Replication protein A2 (RPA2) in Chlorocebus sabaeus

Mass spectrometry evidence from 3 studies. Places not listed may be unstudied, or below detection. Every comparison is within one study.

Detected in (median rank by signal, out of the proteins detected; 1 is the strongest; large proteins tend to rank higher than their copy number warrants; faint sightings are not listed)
• COS-7 cells — no. 1500 of 7900 (1 study)
• Vero E6 cells — no. 2100 of 6100 (1 study)
• Vero E6 cells (Chlorocebus sabaeus with Severe acute respiratory syndrome coronavirus 2) — no. 2000 of 5300 (2 studies, 1900 to 2200)